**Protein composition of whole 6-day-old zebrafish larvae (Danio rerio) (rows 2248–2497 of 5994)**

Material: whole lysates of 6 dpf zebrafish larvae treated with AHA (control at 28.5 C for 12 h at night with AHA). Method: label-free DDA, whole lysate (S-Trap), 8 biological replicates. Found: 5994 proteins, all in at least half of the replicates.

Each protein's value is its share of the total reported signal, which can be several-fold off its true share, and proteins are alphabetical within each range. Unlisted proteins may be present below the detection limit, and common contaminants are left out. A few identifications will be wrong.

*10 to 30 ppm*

| gene | protein |
| --- | --- |
| A0A0G2KY72 | P-type domain-containing protein |
| A0A286Y9N0 | Uncharacterized protein |
| A0A2R8QLD9 | Uncharacterized protein |
| a1cf | Apobec1 complementation factor |
| acinus | Apoptotic chromatin condensation inducer 1b |
| actr3b | Actin-related protein 3B |
| adi1 | Acireductone dioxygenase |
| agmat | Agmatine ureohydrolase (agmatinase) |
| ank3a | Ankyrin 3a |
| apcs | Si:ch211-270n8.1 |
| ARHGDIB | Rho GDP dissociation inhibitor (GDI) gamma |
| atg3 | Ubiquitin-like-conjugating enzyme ATG3 |
| atp1a1a.2 | Sodium/potassium-transporting ATPase subunit alpha |
| atp1a1a.3 | Sodium/potassium-transporting ATPase subunit alpha |
| b52b12 | Claudin |
| bcam | Basal cell adhesion molecule (Lutheran blood group) |
| ca6 | Carbonic anhydrase |
| cacna2d2 | Calcium channel, voltage-dependent, alpha 2/delta subunit 2a |
| camk2g2 | Calcium/calmodulin-dependent protein kinase |
| caspb | Caspase b |
| cb1060 | Carboxypeptidase A5 |
| cb164 | NOP2 nucleolar protein homolog (yeast) |
| cb626 | Phosphomannomutase |
| cb731 | Ras-related protein Rab-14 |
| cb971 | Aspartate beta-hydroxylase |
| cdc37 | Hsp90 chaperone protein kinase-targeting subunit |
| celf3 | CUGBP Elav-like family member 3 |
| cherp | Calcium homeostasis endoplasmic reticulum protein |
| CHUNP6894 | Casein kinase 1, alpha 1 |
| cltb | Clathrin light chain |
| cntn2 | Contactin 2 |
| cntnap2b | Contactin-associated protein 2b |
| coch | Cochlin |
| col28a1 | Collagen type XXVIII alpha 1 a |
| cops5 | COP9 signalosome complex subunit 5 |
| cpsf3 | Cleavage and polyadenylation-specific factor 3 |
| cul1b | Cullin 1b |
| cygb1 | Cytoglobin-1 |
| cyp3c1 | Cytochrome P450, family 3, subfamily c, polypeptide 1 |
| dctn4 | Dynactin 4 |
| ddx18 | RNA helicase |
| dera | 2-deoxy-D-ribose 5-phosphate aldolase |
| dhrs11b.2 | Dehydrogenase/reductase SDR family member 11 |
| dlg1a | Disks large homolog 1 |
| dpp9 | Dipeptidyl-peptidase 9 |
| drada | Adenosine deaminase RNA-specific |
| echdc2 | Enoyl CoA hydratase domain-containing 2 |
| edf1 | Endothelial differentiation-related factor 1 homolog |
| eif1axa | Eukaryotic translation initiation factor 4C |
| eif2a | Eukaryotic translation initiation factor 2A |
| eif2s1l | Eukaryotic translation initiation factor 2 subunit 1 |
| eif6 | Eukaryotic translation initiation factor 6 |
| epb41l3b | Erythrocyte membrane protein band 4.1-like 3b |
| ephx1 | Epoxide hydrolase |
| epn1b | Uncharacterized protein LOC792915 |
| ethe1 | ETHE1 persulfide dioxygenase |
| fa03a05 | Beta-sarcoglycan |
| fam120c | Family with sequence similarity 120C |
| fam169ab | Family with sequence similarity 169 member Ab |
| fb23h08 | Regulation of nuclear pre-mRNA domain-containing 1B |
| fb24d03 | Pinin |
| fb37b08 | SNW domain-containing protein 1 |
| fb62c07 | Novel protein |
| fb73d10 | Cytotoxic granule-associated RNA binding protein 1 |
| fbln1 | Fibulin-1 |
| fc02d09 | Metaxin 2 |
| fc19d01 | U1 small nuclear ribonucleoprotein A |
| fc25h12 | Fas (TNFRSF6)-associated factor 1 |
| fc54b09 | THO complex subunit 5 homolog |
| fc55d01 | Methionine adenosyltransferase 2 subunit beta |
| fc84e12 | Methionine aminopeptidase |
| fdps | Farnesyl diphosphate synthase (farnesyl pyrophosphate synthetase, dimethylallyltranstransferase, geranyltranstransferase) |
| fech | Ferrochelatase |
| fj33g04 | Aquaporin 1a |
| fk72d03 | Protein phosphatase methylesterase 1 |
| frem2b | FRAS1-related extracellular matrix 2b |
| fxr1 | Fragile X mental retardation, autosomal homolog 1 |
| gabrb2a | Gamma-aminobutyric acid type A receptor subunit beta2a |
| GAD65 | Glutamate decarboxylase 2 |
| gart | AIR synthase |
| gcs1 | Mannosyl-oligosaccharide glucosidase |
| GDTN | Dystrobrevin |
| gldc | Glycine dehydrogenase (aminomethyl-transferring) |
| glrx5 | Glutaredoxin-related protein 5, mitochondrial |
| glsb | Glutaminase |
| GLYT2 | Transporter |
| gnaz | Guanine nucleotide binding protein (G protein), alpha z polypeptide |
| gng7 | Guanine nucleotide-binding protein subunit gamma |
| gpa33a | Glycoprotein A33 (transmembrane), paralog a |
| gpm6bb | DMgamma2 |
| gsto1 | Glutathione-dependent dehydroascorbate reductase |
| h6pd | Hexose-6-phosphate dehydrogenase (glucose 1-dehydrogenase) |
| hesx1 | HESX homeobox 1 |
| hip1 | Huntingtin-interacting protein 1 |
| hip1r | Huntingtin-interacting protein 1-related b |
| hmgcl | 3-hydroxy-3-methylglutarate-CoA lyase |
| igsf3 | Immunoglobulin superfamily, member 3 |
| im:6899520 | Membrane protein, palmitoylated 6a (MAGUK p55 subfamily member 6) |
| im:7139060 | Fun14 domain-containing 2 |
| im:7159577 | Sad1 and UNC84 domain-containing 1 |
| inpp5ka | Inositol-polyphosphate 5-phosphatase |
| itga6b | Integrin, alpha 6b |
| kiaa0368 | Ecm29 proteasome adaptor and scaffold |
| kyat3.2 | Cysteine-S-conjugate beta-lyase 2 |
| lama2 | Laminin, alpha 2 |
| lamb2l | Laminin, beta 2-like |
| lamb4 | Laminin subunit beta-4 |
| lgmn | Asparaginyl endopeptidase |
| lims2 | LIM domain-containing protein |
| LOC100004582 | Uncharacterized protein |
| LOC107591234 | N-alpha-acetyltransferase 50 |
| LOC107730603 | 40S ribosomal protein S29 |
| LOC113120748 | Actin-related protein 2/3 complex subunit 5 |
| LOC555321 | Similar to Xab2 protein |
| LOC560360 | Phosphatidylinositol-5-phosphate 4-kinase, type II, alpha a |
| LOC571431 | Receptor protein-tyrosine kinase |
| magi1b | Membrane-associated guanylate kinase, WW and PDZ domain-containing 1b |
| manf | Mesencephalic astrocyte-derived neurotrophic factor |
| marcksl1a | MARCKS-related protein 1-A |
| MDS026 | Serine/threonine-protein phosphatase 2A 55 kDa regulatory subunit B |
| meis1b | Meis homeobox 1 b |
| mesd | LRP chaperone MESD |
| MGC174761 | General transcription factor IIF subunit 2 |
| msi2 | Musashi RNA-binding protein 2b |
| mt-nd2 | NADH-ubiquinone oxidoreductase chain 2 |
| mt-nd4 | NADH-ubiquinone oxidoreductase chain 4 |
| mtpn | Myotrophin |
| muc5.1 | Mucin 5.1, oligomeric mucus/gel-forming |
| myh14 | Myosin, heavy chain 14, non-muscle |
| nap1l4b | Nucleosome assembly protein 1-like 4b |
| narg1a | N-alpha-acetyltransferase 15, NatA auxiliary subunit a |
| nat10 | RNA cytidine acetyltransferase |
| ncam2 | Neural cell adhesion molecule 2 |
| ndufc2 | NADH dehydrogenase [ubiquinone] 1 subunit C2 |
| ndufs6 | NADH dehydrogenase [ubiquinone] iron-sulfur protein 6, mitochondrial |
| ndufv3 | Complex I-9kD |
| NEIL1 | Nei endonuclease VIII-like 1 |
| nherf1a | Na(+)/H(+) exchange regulatory cofactor NHE-RF |
| nptnb | Neuroplastin b |
| opn1lw2 | Red-sensitive opsin-2 |
| pafah1b1b | Lissencephaly-1 homolog |
| parva | Actopaxin |
| pbxip1a | Pre-B-cell leukemia homeobox-interacting protein 1a |
| pcp4a | Pcp4a |
| pdcd10b | Programmed cell death protein 10-B |
| pde6d | Retinal rod rhodopsin-sensitive cGMP 3',5'-cyclic phosphodiesterase subunit delta |
| polr2e | DNA-directed RNA polymerase II subunit E |
| polr2g | DNA-directed RNA polymerase II subunit RPB7 |
| ppp1r37 | Protein phosphatase 1 regulatory subunit 37 |
| ppp2r5d | Protein phosphatase 2, regulatory subunit B', delta |
| prss59.2 | Serine protease 59, tandem duplicate 2 |
| ptena | Phosphatidylinositol 3,4,5-trisphosphate 3-phosphatase and dual-specificity protein phosphatase PTEN |
| ptgesl | Microsomal prostaglandin E synthase 2 |
| pura | Pur-alpha |
| RALDH3 | Aldehyde dehydrogenase 1 family member A3 |
| ranbp3b | RAN-binding protein 3b |
| rdh8a | Retinol dehydrogenase |
| rds2 | Peripherin 2a (retinal degeneration, slow) |
| rgn | Gluconolactonase |
| rimoc1 | RAB7A-interacting MON1-CCZ1 complex subunit 1 |
| rnpc2 | RNA-binding motif protein 39a |
| rnps1 | RNA-binding protein with serine-rich domain 1 |
| ron | Potassium channel tetramerisation domain-containing 12.2 |
| rtn2 | Reticulon |
| rtn4b | Reticulon |
| s100v1 | S100 calcium-binding protein V1 |
| sacm1lb | Phosphatidylinositol-3-phosphatase SAC1-B |
| scaf4b | SR-related CTD-associated factor 4b |
| scfd1 | Sec1 family domain-containing 1 |
| sdcbp | Sdcbp protein |
| selenow2a | Selenoprotein W, 2a |
| sephs3 | Selenide, water dikinase 3 |
| sgca | Sarcoglycan, alpha |
| sh3gl2b | SH3 domain-containing GRB2-like 2b, endophilin A1 |
| shmt1 | Serine hydroxymethyltransferase |
| si | P-type domain-containing protein |
| si:ch211-105c13.3 | Si:ch211-105c13.3 |
| si:ch211-173n20.1 | ARVCF delta catenin family member b |
| si:ch211-197h24.6 | Si:ch211-197h24.6 |
| si:ch211-212k18.7 | Si:ch211-212k18.7 |
| si:ch211-222e23.1 | Exo-alpha-sialidase |
| si:ch211-234b6.2 | Nipped-B protein |
| si:ch211-276i12.11 |  |
| si:ch73-167i17.6 |  |
| si:dkey-200h23.3 | Vacuolar protein sorting 45 homolog |
| si:dkey-202n14.1 | Purine-rich element-binding protein Ba |
| si:dkey-225e11.1 | PVR cell adhesion molecule-related 2-like |
| si:dkey-261m9.15 | Histone H2A |
| si:dkey-34l15.1 | Rhodanese domain-containing protein |
| si:dkeyp-109h9.1 | Sodium/calcium exchanger 2 isoform b |
| si:dz180g5.3 | Upstream-binding transcription factor |
| siglec-4 | Myelin-associated glycoprotein |
| slc38a3a | Solute carrier family 38 member 3a |
| srsf1a | Serine/arginine-rich splicing factor 1A |
| stag1a | Stromal antigen 1a |
| stat5.1 | Signal transducer and activator of transcription |
| stk3 | Serine/threonine-protein kinase 3 |
| stoml2 | Stomatin (EPB72)-like 2 |
| sult1st2 | Cytosolic sulfotransferase 2 |
| syne1a | Spectrin repeat-containing, nuclear envelope 1a |
| tmco1 | Calcium load-activated calcium channel |
| tmem65 | Transmembrane protein 65 |
| tns1a | Tensin 1a |
| tpm4 | Tropomyosin 4a |
| trappc3 | Trafficking protein particle complex subunit |
| trip12 | E3 ubiquitin-protein ligase TRIP12 |
| tsfm | Elongation factor Ts, mitochondrial |
| txndc17 | Thioredoxin domain-containing protein 17 |
| uba3 | NEDD8-activating enzyme E1 catalytic subunit |
| ube2ia | SUMO-conjugating enzyme UBC9-A |
| ube3a | Ubiquitin-protein ligase E3A |
| unc119.2 | Protein unc-119 homolog A |
| usp39 | Ubiquitin-specific peptidase 39 |
| vdrb | Vitamin D3 receptor B |
| wu:fa04d04 | m7GpppX diphosphatase |
| wu:fb16f04 | Lectin, mannose-binding 2 |
| wu:fb25g12 | Progesterone receptor membrane component 2 |
| wu:fb30h10 | Cysteine-rich protein 2 |
| wu:fb37e03 | Tax1-binding protein 3 |
| wu:fb53a08 | Sorting nexin-3 |
| wu:fb96b08 | Translocase of outer mitochondrial membrane 34 |
| wu:fc09f06 | Branchpoint-bridging protein |
| wu:fc47b08 | Small monomeric GTPase |
| wu:fe48d04 | Polynucleotide kinase 3'-phosphatase |
| wu:fi04d10 | Serine protease 16 |
| wu:fi38g03 | Plastin 1 (I isoform) |
| wu:fi41d01 | Calcium-transporting ATPase |
| wu:fk48d01 | Polymerase (RNA) II (DNA directed) polypeptide C |
| zgc:100903 | Phospholipid transfer protein |
| zgc:101880 | Protein S100 |
| zgc:103585 | 3-hydroxyanthranilate 3,4-dioxygenase |
| zgc:112197 | Glycerol-3-phosphate dehydrogenase |
| zgc:136505 | DMgamma1 |
| zgc:136560 | Abl-interactor 2b |
| zgc:136594 | Citrate lyase beta-like |
| zgc:152914 | Down-regulator of transcription 1 |
| zgc:175288 | Serine/threonine protein kinase 26 |
| zgc:55645 | Phosphatidylinositol transfer protein, beta,-like |
| zgc:56066 | Ribonucloprotein |
| zgc:56576 | RNA transcription, translation and transport factor protein |
| zgc:63957 | Guanine nucleotide-binding protein (G protein), alpha-inhibiting activity polypeptide 1 |
| zgc:73124 | NECAP endocytosis-associated 1 |
| zgc:77934 | Tubulin polymerization-promoting protein family member 3 |
| zgc:85777 | Zgc:85777 |
| zgc:91999 |  |
| zgc:92245 | Ferritin |
| zgc:92341 | Ubiquitin fusion degradation 1-like |
| zgc:92639 | Histone acetyltransferase type B catalytic subunit |
| zgc:92869 | Maleylacetoacetate isomerase |
| zgc:92887 | Surfeit locus protein 4 |